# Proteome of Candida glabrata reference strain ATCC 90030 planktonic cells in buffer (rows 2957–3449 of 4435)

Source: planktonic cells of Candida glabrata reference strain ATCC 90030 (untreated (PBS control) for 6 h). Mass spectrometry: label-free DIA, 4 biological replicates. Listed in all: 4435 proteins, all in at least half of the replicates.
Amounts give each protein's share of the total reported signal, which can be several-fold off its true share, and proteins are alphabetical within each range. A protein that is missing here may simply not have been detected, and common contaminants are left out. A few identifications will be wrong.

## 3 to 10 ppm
ADA2 (Transcriptional adapter 2); AIM11 (Altered inheritance of mitochondria protein 11); ALG1 (Chitobiosyldiphosphodolichol beta-mannosyltransferase); ALG11 (GDP-Man:Man(3)GlcNAc(2)-PP-Dol alpha-1,2-mannosyltransferase); ALG5 (dolichyl-phosphate beta-glucosyltransferase); ARG8 (Acetylornithine aminotransferase, mitochondrial); ARP6 (Actin-like protein ARP6); ATG17 (Autophagy-related protein 17); ATG29 (Autophagy-related protein 29); ATG7 (Ubiquitin-like modifier-activating enzyme ATG7); ATP25 (ATPase synthesis protein 25, mitochondrial).
AUS1 (ABC transporter domain-containing protein); BBP (Branchpoint-bridging protein); BBP1 (Spindle pole component BBP1); BMT1 (Beta-mannosyltransferase 1); BMT3 (Beta-mannosyltransferase 1); BOS1 (Protein transport protein BOS1); CAD1 (BZIP domain-containing protein); CAF4 (CCR4-associated factor 4 homolog); CAGL0A00627g (GOLD domain-containing protein); CAGL0A01067g (DUF4110 domain-containing protein); CAGL0A01133g (ATP-dependent permease MDL2, mitochondrial).
CAGL0A01760g (arginine--tRNA ligase); CAGL0A02651g (Chromatin modification-related protein EAF1); CAGL0A02794g (Inositol phosphorylceramide synthase regulatory subunit KEI1); CAGL0A02948g (Calcium-binding protein NCS-1); CAGL0A03630g (Transcription factor tau 131 kDa subunit); CAGL0A03949g (Ubiquinone biosynthesis protein); CAGL0B01078g (PSP1 C-terminal domain-containing protein); CAGL0B01551g (Uncharacterized protein); CAGL0B01617g (THO complex subunit HPR1); CAGL0B01875g (Cytochrome c oxidase polypeptide VIII, mitochondrial); CAGL0B02123g (Protein PET54).
CAGL0B02321g (Mannan polymerase I complex VAN1 subunit); CAGL0B02409g (Uncharacterized protein); CAGL0B02629g (Ketopantoate reductase C-terminal domain-containing protein); CAGL0B02695g (GID complex catalytic subunit 2); CAGL0B02816g (Chromatin structure-remodeling complex subunit RSC1); CAGL0B03311g (F-box domain-containing protein); CAGL0B03531g (Uncharacterized protein); CAGL0B03817g (MEMO1 family protein); CAGL0B04873g (Sister chromatid cohesion protein DCC1); CAGL0C00539g (Amino acid permease/ SLC12A domain-containing protein); CAGL0C02145g (Uncharacterized protein).
CAGL0C02497g (Sm protein B); CAGL0C02607g (Vacuolar protein sorting-associated protein 33); CAGL0C02761g (GOLD domain-containing protein); CAGL0C02871g (Pentamidine resistance factor, mitochondrial); CAGL0C03696g (SPX domain-containing protein); CAGL0C03762g (Probable 26S proteasome regulatory subunit p27); CAGL0C04169g (Protein DSF2); CAGL0C04279g (Alkyl transferase); CAGL0C04433g (Sister chromatid cohesion protein 1); CAGL0C04851g (Kinetochore-associated protein); CAGL0C04873g (Carboxymuconolactone decarboxylase-like domain-containing protein).
CAGL0C05423g (protein-tyrosine-phosphatase); CAGL0C05599g (Rho-GTPase-activating protein LRG1); CAGL0D00440g (mRNA transport regulator MTR2); CAGL0D00506g (Protein LOT5); CAGL0D00572g (Vacuolar sorting protein 39/Transforming growth factor beta receptor-associated domain-containing protein); CAGL0D00682g (C2H2-type domain-containing protein); CAGL0D01166g (RRM domain-containing protein); CAGL0D01760g (Protein YIP); CAGL0D02420g (VPS37 C-terminal domain-containing protein); CAGL0D03234g (FCP1 homology domain-containing protein); CAGL0D03388g (AP complex subunit sigma).
CAGL0D03784g (Vacuolar ATPase assembly protein VMA22); CAGL0D03872g (Uncharacterized protein); CAGL0D04774g (Peroxisomal adenine nucleotide transporter 1); CAGL0D05610g (FCP1 homology domain-containing protein); CAGL0D06028g (Mitotic check point protein BFA1); CAGL0D06094g (HIT-type domain-containing protein); CAGL0E01573g (Uncharacterized protein); CAGL0E01925g (tRNA (guanine(10)-N(2))-methyltransferase); CAGL0E02101g (polynucleotide adenylyltransferase); CAGL0E02343g (RNA 3'-terminal phosphate cyclase-like protein); CAGL0E02651g (Cerevisin).
CAGL0E02761g (Chromatin structure-remodeling complex protein RSC14); CAGL0E02871g (Methionyl-tRNA formyltransferase, mitochondrial); CAGL0E03498g (Uncharacterized protein); CAGL0E03806g (ENTH domain-containing protein); CAGL0E04136g (N-alpha-acetyltransferase, 35 NatC auxiliary subunit); CAGL0E04400g (serine--tRNA ligase); CAGL0E04548g (ATP synthase subunit K, mitochondrial); CAGL0E04642g (Vesicular-fusion protein SEC18); CAGL0E04818g (F-box domain-containing protein); CAGL0E05302g (Protein SCD5); CAGL0E05962g (Selenoprotein O).
CAGL0E06006g (Cation efflux protein transmembrane domain-containing protein); CAGL0E06468g (Amino acid transporter transmembrane domain-containing protein); CAGL0F00319g (Nuclear import protein MOG1); CAGL0F00495g (Serine/threonine-protein kinase TOR); CAGL0F00869g (Outer spore wall protein RRT8); CAGL0F01001g (Endonuclease/exonuclease/phosphatase domain-containing protein); CAGL0F01133g (Glutamate--tRNA ligase, mitochondrial); CAGL0F01331g (Mitochondrial translation system component PET127); CAGL0F01881g (Uncharacterized protein); CAGL0F02101g (Proteasome activator BLM10); CAGL0F02453g (Rho-GAP domain-containing protein).
CAGL0F02739g (Trafficking protein particle complex II-specific subunit 120); CAGL0F02827g (Derlin); CAGL0F02849g (Ribosomal RNA-processing protein 17); CAGL0F03289g (Exosome complex protein); CAGL0F03311g (non-specific serine/threonine protein kinase); CAGL0F03333g (Rrn9 domain-containing protein); CAGL0F03575g (Transferrin receptor-like dimerisation domain-containing protein); CAGL0F03839g (Uncharacterized protein); CAGL0F04125g (YBL029W); CAGL0F04851g (Nuclear control of ATPase protein 2); CAGL0F05093g (SRR1-like domain-containing protein).
CAGL0F05335g (1-phosphatidylinositol-4-phosphate 5-kinase); CAGL0F05555g (Dephospho-CoA kinase CAB5); CAGL0F05731g (Phosducin domain-containing protein); CAGL0F05753g (Calcineurin-like phosphoesterase domain-containing protein); CAGL0F05885g (Cytokinesis protein 2); CAGL0F06435g (tRNA-splicing endonuclease subunit Sen15 domain-containing protein); CAGL0F06611g (Protein SOV1, mitochondrial); CAGL0F06743g (Xylanolytic transcriptional activator regulatory domain-containing protein); CAGL0F07733g (DNA mismatch repair protein S5 domain-containing protein); CAGL0F08085g (Mitochondrial pyruvate carrier); CAGL0F08151g (Transcription factor IIIB 70 kDa subunit).
CAGL0F08327g (DNA repair protein RAD2); CAGL0F08833g (Signaling mucin MSB2); CAGL0F09009g (HIT-type domain-containing protein); CAGL0F09185g (5-formyltetrahydrofolate cyclo-ligase); CAGL0G01991g (20S-pre-rRNA D-site endonuclease NOB1); CAGL0G02365g (PNPLA domain-containing protein); CAGL0G02519g (DAGKc domain-containing protein); CAGL0G02607g (non-specific serine/threonine protein kinase); CAGL0G02629g (25S rRNA (uridine-N(3))-methyltransferase BMT5-like domain-containing protein); CAGL0G03047g (non-specific serine/threonine protein kinase); CAGL0G03069g (CWF19-like protein DRN1).
CAGL0G04037g (K Homology domain-containing protein); CAGL0G05962g (Uncharacterized protein); CAGL0G06864g (SUN domain-containing protein); CAGL0G07359g (Nucleoporin NDC1); CAGL0G08085g (Phospholipid-transporting ATPase); CAGL0G08404g (Octanoyltransferase); CAGL0G08426g (FHA domain-containing protein); CAGL0G08602g (Myb-like domain-containing protein); CAGL0G08668g (Uncharacterized protein); CAGL0G08800g (MMS19 nucleotide excision repair protein); CAGL0G08932g (t-SNARE coiled-coil homology domain-containing protein).
CAGL0G09174g (AP-3 complex subunit delta); CAGL0G09218g (FMR1-interacting protein 1 conserved domain-containing protein); CAGL0G09251g (MINDY deubiquitinase domain-containing protein); CAGL0G09867g (HDA1 complex subunit 3); CAGL0G10087g (Superkiller protein 3); CAGL0H00286g (Pyridoxamine 5'-phosphate oxidase N-terminal domain-containing protein); CAGL0H00396g (Zn(2)-C6 fungal-type domain-containing protein); CAGL0H00418g (Methyltransferase domain-containing protein); CAGL0H00616g (Transcriptional coactivator HFI1/ADA1); CAGL0H00825g (Schlafen group 3-like DNA/RNA helicase domain-containing protein); CAGL0H01045g (DUF155 domain-containing protein).
CAGL0H01111g (Glutaredoxin-like protein); CAGL0H01243g (ATP-dependent helicase HRQ1); CAGL0H01771g (CN hydrolase domain-containing protein); CAGL0H02123g (RRM domain-containing protein); CAGL0H02453g (Non-SCF-type F-box protein ROY1); CAGL0H02827g (J domain-containing protein); CAGL0H03047g (Spc7 kinetochore protein domain-containing protein); CAGL0H03245g (Protein kinase domain-containing protein); CAGL0H04103g (F-box domain-containing protein); CAGL0H04213g (C2H2-type domain-containing protein); CAGL0H04807g (Methyltransferase type 11 domain-containing protein).
CAGL0H04873g (C2H2-type domain-containing protein); CAGL0H05049g (leucine--tRNA ligase); CAGL0H05071g (Rad50/SbcC-type AAA domain-containing protein); CAGL0H05951g (Oxidoreductase-like domain-containing protein); CAGL0H06501g (Vacuolar protein 14 C-terminal Fig4-binding domain-containing protein); CAGL0H06721g (ubiquitinyl hydrolase 1); CAGL0H06831g (Nitroreductase domain-containing protein); CAGL0H07095g (SWA2-like ubiquitin-associated domain-containing protein); CAGL0H07315g (RING-type E3 ubiquitin transferase); CAGL0H08690g (PCI domain-containing protein); CAGL0H09042g (Uncharacterized protein).
CAGL0H09350g (E3 ubiquitin-protein ligase); CAGL0H09526g (RNA helicase); CAGL0H09988g (DNA-binding protein REB1); CAGL0H10230g (Origin recognition complex subunit 2); CAGL0H10318g ([RNA-polymerase]-subunit kinase); CAGL0H10538g (Mitochondrial glycine transporter); CAGL0I00374g (Genetic interactor of prohibitin 7, mitochondrial); CAGL0I00506g (Glutathione hydrolase); CAGL0I00528g (Matrin-type domain-containing protein); CAGL0I00770g (Uncharacterized protein); CAGL0I01034g (UNC-45/Cro1/She4 central domain-containing protein).
CAGL0I01584g (Nuclear pore complex protein Nup85); CAGL0I01848g (Protein SKG6); CAGL0I02002g (GYF domain-containing protein); CAGL0I02156g (ENTH domain-containing protein); CAGL0I02266g (Pre-mRNA-splicing factor 8); CAGL0I02464g (Spindle pole body component); CAGL0I03102g (SEC7 domain-containing protein); CAGL0I03520g (DUF4536 domain-containing protein); CAGL0I04048g (Fructose-1,6-bisphosphatase); CAGL0I04620g (Phospholipid/glycerol acyltransferase domain-containing protein); CAGL0I04642g (Very long-chain fatty acid transport protein).
CAGL0I04950g (Target of rapamycin complex 2 subunit TSC11); CAGL0I05324g (ER membrane protein complex subunit 5); CAGL0I05522g (ubiquitinyl hydrolase 1); CAGL0I05654g (Uridine kinase); CAGL0I05676g (RNA helicase); CAGL0I05984g (MIOREX complex component 5); CAGL0I06116g (SPS-sensor serine protease component SSY5); CAGL0I07095g (Vacuolar morphogenesis protein 7); CAGL0I07183g (HSF-type DNA-binding domain-containing protein); CAGL0I07381g (Transmembrane protein 115); CAGL0I07469g (2'-phosphotransferase).
CAGL0I07821g (Uncharacterized protein); CAGL0I08899g (Checkpoint serine/threonine-protein kinase BUB1); CAGL0I09064g (Tyrosine-protein phosphatase CDC14); CAGL0I09768g (Uncharacterized protein); CAGL0I10054g (GH16 domain-containing protein); CAGL0I10560g (U3 small nucleolar RNA-associated protein 8); CAGL0I10604g (Uncharacterized protein); CAGL0I10989g (rRNA methyltransferase 1, mitochondrial); CAGL0J00495g (Ethionine resistance-conferring protein 1); CAGL0J00627g (V-ATPase proteolipid subunit C-like domain-containing protein); CAGL0J00759g (Nucleoporin NUP192).
CAGL0J00869g (DNA-directed RNA polymerase subunit); CAGL0J00891g (Protein LTV1); CAGL0J02090g (t-SNARE coiled-coil homology domain-containing protein); CAGL0J02134g (phosphoinositide 5-phosphatase); CAGL0J02464g (Ubiquitin-like protease family profile domain-containing protein); CAGL0J02728g (AAA+ ATPase domain-containing protein); CAGL0J02970g (beta-ketoacyl-[acyl-carrier-protein] synthase I); CAGL0J03916g (Protein KES1); CAGL0J03938g (Uncharacterized protein); CAGL0J04136g ([acyl-carrier-protein] S-malonyltransferase); CAGL0J04180g (Ino eighty subunit 1).
CAGL0J04246g (ribonuclease H); CAGL0J04532g (ATP-dependent RNA helicase); CAGL0J04752g (Rho1 guanine nucleotide exchange factor TUS1); CAGL0J04840g (Putative lipoate-protein ligase A); CAGL0J04994g (Carboxypeptidase Y-deficient protein 8); CAGL0J05082g (Protein kinase domain-containing protein); CAGL0J05368g (Protein transport protein USE1); CAGL0J05654g (THO complex subunit 2); CAGL0J05786g (B box-type domain-containing protein); CAGL0J05962g (AN1-type domain-containing protein); CAGL0J06292g (Impact N-terminal domain-containing protein).
CAGL0J06688g (Protein Zds1 C-terminal domain-containing protein); CAGL0J07282g (Guanine nucleotide-binding protein subunit beta 1); CAGL0J07348g (Uncharacterized protein); CAGL0J07854g (Uncharacterized protein); CAGL0J08052g (Protein YIF1); CAGL0J08976g (Cytochrome oxidase assembly factor 4); CAGL0J09196g (Regulator of phospholipase D SRF1); CAGL0J09834g (protein-serine/threonine phosphatase); CAGL0J09878g (Transcription factor tau 95 kDa subunit); CAGL0J10494g (adenine phosphoribosyltransferase); CAGL0J11242g (Uncharacterized protein).
CAGL0J11506g (chitin synthase); CAGL0J11594g (Histone deacetylase interacting domain-containing protein); CAGL0K00407g (ER membrane protein complex subunit 3); CAGL0K00869g (Multivesicular body sorting factor 12 domain-containing protein); CAGL0K01947g (CCHC-type domain-containing protein); CAGL0K02167g (non-specific serine/threonine protein kinase); CAGL0K02299g (non-specific serine/threonine protein kinase); CAGL0K02343g (C2H2-type domain-containing protein); CAGL0K03795g (RNA helicase); CAGL0K04895g (INO80 complex subunit B-like conserved region domain-containing protein); CAGL0K05005g (Mannosyltransferase).
CAGL0K05049g (Uncharacterized protein); CAGL0K05115g (Cyclin-like domain-containing protein); CAGL0K05225g (AP-1 complex subunit gamma); CAGL0K05401g (Sulfhydryl oxidase); CAGL0K05489g (t-SNARE coiled-coil homology domain-containing protein); CAGL0K05533g (C2H2-type domain-containing protein); CAGL0K05819g (Gfd2/YDR514C-like C-terminal domain-containing protein); CAGL0K06105g (F-box domain-containing protein); CAGL0K06215g (U3 small nucleolar RNA-associated protein 6 N-terminal domain-containing protein); CAGL0K06523g (COMPASS component SDC1); CAGL0K06545g (Mitochondrial fusion and transport protein UGO1).
CAGL0K06589g (Trafficking protein particle complex subunit); CAGL0K07271g (Protein GIS4); CAGL0K08008g (Dilute domain-containing protein); CAGL0K08074g (Pre-mRNA-splicing factor RDS3); CAGL0K08096g (SEC7 domain-containing protein); CAGL0K08404g (Uncharacterized protein); CAGL0K09878g (Phosphatidate phosphatase APP1 catalytic domain-containing protein); CAGL0K10384g (1-phosphatidylinositol-3-phosphate 5-kinase); CAGL0K10428g (Damage-regulated import facilitator 1); CAGL0K10846g (Nudix hydrolase domain-containing protein); CAGL0K10890g (NADH:flavin oxidoreductase/NADH oxidase N-terminal domain-containing protein).
CAGL0K11253g (Trafficking protein particle complex subunit); CAGL0K11616g (Mitochondrial oxaloacetate transport protein); CAGL0K11792g (Vacuolar protein sorting-associated protein 54); CAGL0K12210g (Carrier protein YMC1, mitochondrial); CAGL0K12474g (ABC transporter domain-containing protein); CAGL0K12584g (Uncharacterized protein); CAGL0K12606g (CBK1 kinase activator protein MOB2); CAGL0K12892g (Rho-GTPase-activating protein RGD2); CAGL0L00539g (Uncharacterized protein); CAGL0L00627g (Guanine nucleotide-binding protein subunit beta 1); CAGL0L00869g (Protein-serine/threonine kinase).
CAGL0L01199g (Vps72/YL1 C-terminal domain-containing protein); CAGL0L01265g (NAD(+) kinase); CAGL0L01947g (RING-type E3 ubiquitin transferase); CAGL0L02145g (MHD domain-containing protein); CAGL0L02981g (Uncharacterized protein); CAGL0L03498g (Cation/H+ exchanger transmembrane domain-containing protein); CAGL0L03718g (DMAP1-binding domain-containing protein); CAGL0L04070g (50S ribosomal protein L35); CAGL0L04350g (Small nuclear ribonucleoprotein E); CAGL0L04356g (Importin N-terminal domain-containing protein); CAGL0L04576g (Zn(2)-C6 fungal-type domain-containing protein).
CAGL0L05038g (RRM domain-containing protein); CAGL0L05280g (Holocytochrome c-type synthase); CAGL0L07414g (Non-structural maintenance of chromosomes element 4); CAGL0L07810g (non-specific serine/threonine protein kinase); CAGL0L08030g (Asparagine--tRNA ligase, mitochondrial); CAGL0L08140g (Beige protein homolog 1); CAGL0L09471g (DNA primase); CAGL0L10142g (Sphingoid long-chain base transporter RSB1); CAGL0L10186g (AN1-type domain-containing protein); CAGL0L10230g (Protein SGT1); CAGL0L10846g (18S rRNA (Guanine(1575)-N(7))-methyltransferase).
CAGL0L11264g (Origin recognition complex subunit 1); CAGL0L11748g (glutathione-specific gamma-glutamylcyclotransferase); CAGL0L12232g (GPI transamidase component GAA1); CAGL0L12958g (ORC6 first cyclin-like domain-containing protein); CAGL0L13288g (Nitrogen permease regulator 2); CAGL0M00616g (Vacuolar protein sorting-associated protein 70); CAGL0M01122g (EngB-type G domain-containing protein); CAGL0M01386g (VASt domain-containing protein); CAGL0M01848g (Protein SLM4); CAGL0M02299g (non-specific serine/threonine protein kinase); CAGL0M02651g (Zn(2)-C6 fungal-type domain-containing protein).
CAGL0M03025g (Zn(2)-C6 fungal-type domain-containing protein); CAGL0M03047g (N-acetylglucosaminylphosphatidylinositol deacetylase); CAGL0M03553g (Protein CAF40); CAGL0M04147g (Low affinity vacuolar monovalent cation/H(+) antiporter); CAGL0M04499g (Proline dehydrogenase); CAGL0M04565g (glucan endo-1,3-beta-D-glucosidase); CAGL0M05181g (PSP proline-rich domain-containing protein); CAGL0M05467g (AB hydrolase-1 domain-containing protein); CAGL0M06017g (Prephenate dehydrogenase); CAGL0M06479g (Uncharacterized protein); CAGL0M06765g (diphosphoinositol-polyphosphate diphosphatase).
CAGL0M08294g (Tr-type G domain-containing protein); CAGL0M08624g (Tryptophan--tRNA ligase, mitochondrial); CAGL0M09427g (Protein transport protein SFT2); CAGL0M09493g (Protein mesA); CAGL0M09636g (Polynucleotide 3'-phosphatase); CAGL0M09757g (Uncharacterized protein); CAGL0M10043g (DUF676 domain-containing protein); CAGL0M10175g (HECT-type E3 ubiquitin transferase); CAGL0M10527g (Uncharacterized protein); CAGL0M11110g (Ribosomal RNA-processing protein 1); CAGL0M11264g (TAFII55 protein conserved region domain-containing protein).
CAGL0M11286g (Mitochondrial transcription factor 1); CAGL0M11616g (Midasin); CAGL0M12254g (Uncharacterized protein); CAGL0M12298g (Zn(2)-C6 fungal-type domain-containing protein); CAGL0M12595g (Actin-related protein 2/3 complex subunit 5); CAGL0M13013g (3-oxoacyl-[acyl-carrier-protein] reductase FabG); CAGL0M13167g (Protein kinase domain-containing protein); CAGL0M13431g (Elongator complex protein 5); CAGL0M13541g (Protein kinase domain-containing protein); CCH1 (Calcium-channel protein CCH1); CDR1 (Pleiotropic ABC efflux transporter of multiple drugs CDR1).
CGR1 (rRNA-processing protein CGR1); CHL1 (ATP-dependent DNA helicase CHL1); CNB1 (Calcineurin subunit B); COQ3 (Ubiquinone biosynthesis O-methyltransferase, mitochondrial); COQ4 (Ubiquinone biosynthesis protein COQ4, mitochondrial); COX16 (Cytochrome c oxidase assembly protein COX16, mitochondrial); CSN12 (COP9 signalosome complex subunit 12); CWC2 (Pre-mRNA-splicing factor CWC2); DBP4 (ATP-dependent RNA helicase DBP4); DIB1 (Spliceosomal protein DIB1); DIF1 (Damage-regulated import facilitator 1).
DIP5 (Amino acid permease/ SLC12A domain-containing protein); DPB2 (DNA polymerase epsilon subunit B); DUN1 (DNA damage response protein kinase DUN1); EAF3 (Chromatin modification-related protein EAF3); ERG24 (Delta(14)-sterol reductase); ERG5 (C-22 sterol desaturase ERG5); ERV29 (ER-derived vesicles protein ERV29); FLC2 (ML-like domain-containing protein); FMNAT (FAD synthase); FOL3 (Dihydrofolate synthetase); FYV10 (Protein FYV10).
GAL11B (Mediator of RNA polymerase II transcription subunit 15); GEP3 (Genetic interactor of prohibitins 3, mitochondrial); GRE2(B) (3-beta hydroxysteroid dehydrogenase/isomerase domain-containing protein); GUF1 (Translation factor GUF1, mitochondrial); HAP1B (Zn(2)-C6 fungal-type domain-containing protein); HIS3 (Imidazoleglycerol-phosphate dehydratase); HLP (Protein MAM3); HRD3 (ERAD-associated E3 ubiquitin-protein ligase component HRD3); HSM3 (DNA mismatch repair protein HSM3); HST2 (NAD-dependent protein deacetylase); HSV2 (SVP1-like protein 2).
IML1 (Vacuolar membrane-associated protein IML1); INP1 (Inheritance of peroxisomes protein 1); IPC1 (Phosphatidic acid phosphatase type 2/haloperoxidase domain-containing protein); IRC6 (Increased recombination centers protein 6); IRS4 (Increased rDNA silencing protein 4); ISY1 (Pre-mRNA-splicing factor ISY1); JHD1 (JmjC domain-containing histone demethylation protein 1); JJJ1 (Negative regulator of PDR1-mediated fluconazole resistance JJJ1); KAE1 (tRNA N6-adenosine threonylcarbamoyltransferase); KSS1 (Protein kinase domain-containing protein); LGE1 (Transcriptional regulatory protein LGE1).
LSM5 (LSM complex subunit LSM5); MCM16 (Uncharacterized protein); MDM10 (Mitochondrial distribution and morphology protein 10); MED11 (Mediator of RNA polymerase II transcription subunit 11); MGR1 (Mitochondrial inner membrane i-AAA protease complex subunit MGR1); MIF2 (CENP-C homolog); MKS1 (Nitrogen regulatory protein areA GATA-like domain-containing protein); MNN10 (Alpha-1,6-mannosyltransferase MNN10); MRP10 (Small ribosomal subunit protein mS37); MSN2 (C2H2-type domain-containing protein); MSS11 (Transcription activator MSS11).
MTQ2 (Methyltransferase small domain-containing protein); MVP1 (Sorting nexin MVP1); NBP35 (Cytosolic Fe-S cluster assembly factor NBP35); NDC10 (Centromere DNA-binding protein complex CBF3 subunit A); NDC80 (Probable kinetochore protein NDC80); NOX1 (Probable metalloreductase AIM14); NSA2 (Ribosome biogenesis protein NSA2); OCA5 (Oxidant-induced cell-cycle arrest protein 5); OCH1 (Initiation-specific alpha-1,6-mannosyltransferase); OPI1 (Transcriptional repressor OPI1); PAC1 (Nuclear distribution protein PAC1).
PAN3 (PAN2-PAN3 deadenylation complex subunit PAN3); PDC2 (HTH CENPB-type domain-containing protein); PEX12 (Peroxisome assembly protein 12); PEX17 (Peroxisomal membrane protein PEX17); PEX29 (TECPR1-like DysF domain-containing protein); PEX3 (Peroxin-3); PEX7 (Peroxin-7); PEX8 (Peroxisomal biogenesis factor 8); PHO81 (Phosphate system positive regulatory protein PHO81); PHO87 (SPX domain-containing protein); PMU2 (Phosphomutase PMU1).
PNG1 (Peptide-N(4)-(N-acetyl-beta-glucosaminyl)asparagine amidase); PNO1 (Pre-rRNA-processing protein PNO1); POA1 (ADP-ribose 1''-phosphate phosphatase); POL2 (DNA polymerase epsilon catalytic subunit A); PPH3 (Serine/threonine-protein phosphatase 4 catalytic subunit); PRO1 (Aspartate/glutamate/uridylate kinase domain-containing protein); PRP45 (Pre-mRNA-processing protein 45); PRP5 (Pre-mRNA-processing ATP-dependent RNA helicase PRP5); PSF1 (DNA replication complex GINS protein PSF1); QRI7 (N(6)-L-threonylcarbamoyladenine synthase); RAD53 (Serine/threonine-protein kinase RAD53).
RAT1 (5'-3' exoribonuclease 2); REX4 (RNA exonuclease 4); RFM1 (Uncharacterized protein); RIM15 (non-specific serine/threonine protein kinase); RIM8 (pH-response regulator protein palF/RIM8); RLM1 (MADS-box domain-containing protein); ROM2 (RHO1 GDP-GTP exchange protein 2); RPC82 (DNA-directed RNA polymerase III subunit RPC3); RRT14 (Regulator of rDNA transcription 14); RTC1 (Restriction of telomere capping protein 1); SCS3 (Acyl-coenzyme A diphosphatase SCS3).
SCS7 (Ceramide very long chain fatty acid hydroxylase); SEF1 (Zn(2)-C6 fungal-type domain-containing protein); SGO1 (Shugoshin); SIL1 (Nucleotide exchange factor SIL1); SLD5 (DNA replication complex GINS protein SLD5); SLN1 (histidine kinase); SLT11 (Pre-mRNA-splicing factor SLT11); SLX9 (Ribosome biogenesis protein SLX9); SNU71 (U1 small nuclear ribonucleoprotein component SNU71); SPP1 (PHD-type domain-containing protein); SRB6 (Mediator of RNA polymerase II transcription subunit 22).
SSH4 (Protein SSH4); SSK1 (Response regulatory domain-containing protein); SSK2 (Protein kinase domain-containing protein); SUT2 (Sterol uptake protein 1); SWC3 (SWR1-complex protein 3); SWI5 (C2H2-type domain-containing protein); THG1 (tRNA(His) guanylyltransferase); TIM22 (Mitochondrial import inner membrane translocase subunit TIM22); TOF1 (Topoisomerase 1-associated factor 1); TPO1_2 (Multidrug transporter TPO1_2); TRP1 (N-(5'-phosphoribosyl)anthranilate isomerase).
TUB4 (Tubulin gamma chain); TVP18 (Golgi apparatus membrane protein TVP18); UBC6 (Ubiquitin-conjugating enzyme E2 6); USB1 (U6 snRNA phosphodiesterase); YAF9 (Protein AF-9 homolog); YKU70 (ATP-dependent DNA helicase II subunit 1); YNG2 (Chromatin modification-related protein YNG2); YPP1 (Cargo-transport protein YPP1); YSH1 (Endoribonuclease YSH1).